# PF3D7_0906100, Vacuolar protein sorting-associated protein 46, putative, Plasmodium falciparum

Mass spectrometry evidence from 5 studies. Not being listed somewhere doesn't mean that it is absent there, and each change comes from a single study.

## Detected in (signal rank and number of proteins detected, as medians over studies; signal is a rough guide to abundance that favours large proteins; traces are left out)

  stage V gametocytes  #860 of 2300 (1 study)
  gametocytes  #1600 of 4300 (1 study)
  cultured cells  #1600 of 3800 (2 studies, 1300 to 1900)
  asexual blood stage (Plasmodium falciparum with Homo sapiens)  #2500 of 5900 (1 study)
  cultured cells (Plasmodium falciparum with Homo sapiens)  #1800 of 2500 (1 study)